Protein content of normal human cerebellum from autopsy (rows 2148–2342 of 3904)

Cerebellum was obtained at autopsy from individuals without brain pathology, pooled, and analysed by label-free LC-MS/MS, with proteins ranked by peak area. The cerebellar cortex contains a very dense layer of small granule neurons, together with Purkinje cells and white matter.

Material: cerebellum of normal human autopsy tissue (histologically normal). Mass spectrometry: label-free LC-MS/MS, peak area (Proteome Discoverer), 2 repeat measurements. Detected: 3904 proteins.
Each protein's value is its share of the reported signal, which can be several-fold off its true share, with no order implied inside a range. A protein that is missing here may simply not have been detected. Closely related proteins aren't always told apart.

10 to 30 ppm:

| gene name | protein name |
| --- | --- |
| AASDHPPT | L-aminoadipate-semialdehyde dehydrogenase-phosphopantetheinyl transferase |
| ABCB6 | ATP-binding cassette sub-family B member 6 |
| ABHD16A | Phosphatidylserine lipase ABHD16A |
| ABRACL | Costars family protein ABRACL |
| ACADSB | Short/branched chain specific acyl-CoA dehydrogenase, mitochondrial |
| ACSS1 | Acetyl-coenzyme A synthetase 2-like, mitochondrial |
| ADAR | Double-stranded RNA-specific adenosine deaminase |
| ADGRL3 | Adhesion G protein-coupled receptor L3 |
| AKR1C1 | Aldo-keto reductase family 1 member C1 |
| ALDH3A2 | Aldehyde dehydrogenase family 3 member A2 |
| AMPD2 | AMP deaminase 2 |
| AP1G2 | AP-1 complex subunit gamma-like 2 |
| AP1S2 | AP-1 complex subunit sigma-2 |
| ARGLU1 | Arginine and glutamate-rich protein 1 |
| ARL2 | ADP-ribosylation factor-like protein 2 |
| ASRGL1 | Isoaspartyl peptidase/L-asparaginase |
| ATXN10 | Ataxin-10 |
| B3GLCT | Beta-1,3-glucosyltransferase |
| BCAS2 | Pre-mRNA-splicing factor SPF27 |
| BRSK2 | Serine/threonine-protein kinase BRSK2 |
| BSCL2 | Seipin |
| CACNA1B | Voltage-dependent N-type calcium channel subunit alpha-1B |
| CACNA1E | Voltage-dependent R-type calcium channel subunit alpha-1E |
| CACNG3 | Voltage-dependent calcium channel gamma-3 subunit |
| CAPN5 | Calpain-5 |
| CAPRIN1 | Caprin-1 |
| CHAMP1 | Chromosome alignment-maintaining phosphoprotein 1 |
| CHCHD2 | Coiled-coil-helix-coiled-coil-helix domain-containing protein 2 |
| CLIP2 | CAP-Gly domain-containing linker protein 2 |
| COPG2 | Coatomer subunit gamma-2 |
| COPS2 | COP9 signalosome complex subunit 2 |
| CPLX1 | Complexin-1 |
| CSNK2A2 | Casein kinase II subunit alpha' |
| CUL1 | Cullin-1 |
| CYB5R1 | NADH-cytochrome b5 reductase 1 |
| CYRIA | CYFIP-related Rac1 interactor A |
| CYTH3 | Cytohesin-3 |
| D2HGDH | D-2-hydroxyglutarate dehydrogenase, mitochondrial |
| DHX30 | ATP-dependent RNA helicase DHX30 |
| DLGAP1 | Disks large-associated protein 1 |
| DPP7 | Dipeptidyl peptidase 2 |
| DRG1 | Developmentally-regulated GTP-binding protein 1 |
| EFEMP1 | EGF-containing fibulin-like extracellular matrix protein 1 |
| EIF1B | Eukaryotic translation initiation factor 1b |
| EIF2B2 | Translation initiation factor eIF2B subunit beta |
| EIF2S3 | Eukaryotic translation initiation factor 2 subunit 3 |
| EIF3C | Eukaryotic translation initiation factor 3 subunit C |
| EIF3F | Eukaryotic translation initiation factor 3 subunit F |
| EIF4B | Eukaryotic translation initiation factor 4B |
| EIF4G2 | Eukaryotic translation initiation factor 4 gamma 2 |
| EIF4H | Eukaryotic translation initiation factor 4H |
| ELAC2 | Zinc phosphodiesterase ELAC protein 2 |
| ESYT2 | Extended synaptotagmin-2 |
| ETF1 | Eukaryotic peptide chain release factor subunit 1 |
| FAM162A | Protein FAM162A |
| FIBP | Acidic fibroblast growth factor intracellular-binding protein |
| FSD1L | FSD1-like protein |
| FXR2 | RNA-binding protein FXR2 |
| GAK | Cyclin-G-associated kinase |
| GNS | N-acetylglucosamine-6-sulfatase |
| GPHN | Gephyrin |
| GPRIN1 | G protein-regulated inducer of neurite outgrowth 1 |
| GRID2IP | Delphilin |
| GRM2 | Metabotropic glutamate receptor 2 |
| GSPT1 | Eukaryotic peptide chain release factor GTP-binding subunit ERF3A |
| GSS | Glutathione synthetase |
| GYS1 | Glycogen [starch] synthase, muscle |
| HIP1R | Huntingtin-interacting protein 1-related protein |
| HOMER1 | Homer protein homolog 1 |
| HSD17B11 | Estradiol 17-beta-dehydrogenase 11 |
| ILVBL | 2-hydroxyacyl-CoA lyase 2 |
| INPP5A | Inositol polyphosphate-5-phosphatase A |
| INPP5D | Phosphatidylinositol 3,4,5-trisphosphate 5-phosphatase 1 |
| ITGB1 | Integrin beta-1 |
| ITPA | Inosine triphosphate pyrophosphatase |
| LAMTOR3 | Ragulator complex protein LAMTOR3 |
| LDHAL6B | L-lactate dehydrogenase A-like 6B |
| LGALS3BP | Galectin-3-binding protein |
| LPP | Lipoma-preferred partner |
| LRRC4B | Leucine-rich repeat-containing protein 4B |
| LYPLAL1 | Lysophospholipase-like protein 1 |
| M6PR | Cation-dependent mannose-6-phosphate receptor |
| MAP1S | Microtubule-associated protein 1S |
| MAP2K4 | Dual specificity mitogen-activated protein kinase kinase 4 |
| MAP4K4 | Mitogen-activated protein kinase kinase kinase kinase 4 |
| MAPK8 | Mitogen-activated protein kinase 8 |
| MCF2L | Guanine nucleotide exchange factor DBS |
| MINK1 | Misshapen-like kinase 1 |
| MPP3 | MAGUK p55 subfamily member 3 |
| MPP7 | MAGUK p55 subfamily member 7 |
| MTA1 | Metastasis-associated protein MTA1 |
| MYO1C | Unconventional myosin-Ic |
| NES | Nestin |
| NFS1 | Cysteine desulfurase |
| NFU1 | NFU1 iron-sulfur cluster scaffold homolog, mitochondrial |
| NISCH | Nischarin |
| NPLOC4 | Nuclear protein localization protein 4 homolog |
| NRXN1 | Neurexin-1 |
| NTPCR | Cancer-related nucleoside-triphosphatase |
| NUBP2 | Cytosolic Fe-S cluster assembly factor NUBP2 |
| NUMB | Protein numb homolog |
| NUMBL | Numb-like protein |
| NUP133 | Nuclear pore complex protein Nup133 |
| ODAD2 | Outer dynein arm-docking complex subunit 2 |
| OGA | Protein O-GlcNAcase |
| PBXIP1 | Pre-B-cell leukemia transcription factor-interacting protein 1 |
| PCDH1 | Protocadherin-1 |
| PCK2 | Phosphoenolpyruvate carboxykinase [GTP], mitochondrial |
| PCP4 | Calmodulin regulator protein PCP4 |
| PCYT1A | Choline-phosphate cytidylyltransferase A |
| PDE1B | Dual specificity calcium/calmodulin-dependent 3',5'-cyclic nucleotide phosphodiesterase 1B |
| PDE1C | Dual specificity calcium/calmodulin-dependent 3',5'-cyclic nucleotide phosphodiesterase 1C |
| PDK2 | [Pyruvate dehydrogenase (acetyl-transferring)] kinase isozyme 2, mitochondrial |
| PFDN1 | Prefoldin subunit 1 |
| PFDN5 | Prefoldin subunit 5 |
| PKP2 | Plakophilin-2 |
| PLAA | Phospholipase A-2-activating protein |
| PNN | Pinin |
| PPIH | Peptidyl-prolyl cis-trans isomerase H |
| PPP1R21 | Protein phosphatase 1 regulatory subunit 21 |
| PRCP | Lysosomal Pro-X carboxypeptidase |
| PRKAA1 | 5'-AMP-activated protein kinase catalytic subunit alpha-1 |
| PRODH | Proline dehydrogenase 1, mitochondrial |
| PRUNE1 | Exopolyphosphatase PRUNE1 |
| PRXL2B | Prostamide/prostaglandin F synthase |
| PSMD6 | 26S proteasome non-ATPase regulatory subunit 6 |
| PSME2 | Proteasome activator complex subunit 2 |
| PTBP3 | Polypyrimidine tract-binding protein 3 |
| RAB3GAP1 | Rab3 GTPase-activating protein catalytic subunit |
| RAB3GAP2 | Rab3 GTPase-activating protein non-catalytic subunit |
| RALB | Ras-related protein Ral-B |
| RANBP6 | Ran-binding protein 6 |
| RBM42 | RNA-binding protein 42 |
| RPA1 | Replication protein A 70 kDa DNA-binding subunit |
| RPL13A | Large ribosomal subunit protein uL13 |
| RPL37A | Large ribosomal subunit protein eL43 |
| RPL3L | Ribosomal protein uL3-like |
| RPL9 | Large ribosomal subunit protein uL6 |
| RPRD1A | Regulation of nuclear pre-mRNA domain-containing protein 1A |
| RPRD2 | Regulation of nuclear pre-mRNA domain-containing protein 2 |
| RPS4X | Small ribosomal subunit protein eS4, X isoform |
| RRAS2 | Ras-related protein R-Ras2 |
| SBDS | Ribosome maturation protein SBDS |
| SCN1A | Sodium channel protein type 1 subunit alpha |
| SEPHS1 | Selenide, water dikinase 1 |
| SERBP1 | SERPINE1 mRNA-binding protein 1 |
| SERINC1 | Serine incorporator 1 |
| SF3B4 | Splicing factor 3B subunit 4 |
| SLC25A46 | Mitochondrial outer membrane protein SLC25A46 |
| SLC6A9 | Sodium- and chloride-dependent glycine transporter 1 |
| SMAD3 | Mothers against decapentaplegic homolog 3 |
| SMU1 | WD40 repeat-containing protein SMU1 |
| SNX30 | Sorting nexin-30 |
| SNX5 | Sorting nexin-5 |
| SNX9 | Sorting nexin-9 |
| SOD2 | Superoxide dismutase [Mn], mitochondrial |
| SPAG9 | C-Jun-amino-terminal kinase-interacting protein 4 |
| SPOCK1 | Testican-1 |
| SPTBN4 | Spectrin beta chain, non-erythrocytic 4 |
| SRRT | Serrate RNA effector molecule homolog |
| SRSF2 | Serine/arginine-rich splicing factor 2 |
| STAM2 | Signal transducing adapter molecule 2 |
| STARD10 | START domain-containing protein 10 |
| STAT1 | Signal transducer and activator of transcription 1-alpha/beta |
| STAT3 | Signal transducer and activator of transcription 3 |
| STK24 | Serine/threonine-protein kinase 24 |
| STX4 | Syntaxin-4 |
| SYNGR2 | Synaptogyrin-2 |
| TAGLN2 | Transgelin-2 |
| TBC1D17 | TBC1 domain family member 17 |
| TBCD | Tubulin-specific chaperone D |
| TCEAL2 | Transcription elongation factor A protein-like 2 |
| TIMM44 | Mitochondrial import inner membrane translocase subunit TIM44 |
| TK2 | Thymidine kinase 2, mitochondrial |
| TMLHE | Trimethyllysine dioxygenase, mitochondrial |
| TNIK | TRAF2 and NCK-interacting protein kinase |
| TNS1 | Tensin-1 |
| TNS2 | Tensin-2 |
| TOM1L2 | TOM1-like protein 2 |
| TOP2B | DNA topoisomerase 2-beta |
| TP53BP1 | TP53-binding protein 1 |
| TPRG1L | Tumor protein p63-regulated gene 1-like protein |
| TRA2A | Transformer-2 protein homolog alpha |
| TRAPPC5 | Trafficking protein particle complex subunit 5 |
| U2AF1 | Splicing factor U2AF 35 kDa subunit |
| UBL4A | Ubiquitin-like protein 4A |
| UBR4 | E3 ubiquitin-protein ligase UBR4 |
| UFC1 | Ubiquitin-fold modifier-conjugating enzyme 1 |
| UFD1 | Ubiquitin recognition factor in ER-associated degradation protein 1 |
| UGGT1 | UDP-glucose:glycoprotein glucosyltransferase 1 |
| USP9X | Ubiquitin carboxyl-terminal hydrolase 9X |
| VPS33A | Vacuolar protein sorting-associated protein 33A |
| YKT6 | Synaptobrevin homolog YKT6 |
| ZNF207 | BUB3-interacting and GLEBS motif-containing protein ZNF207 |
| ZYX | Zyxin |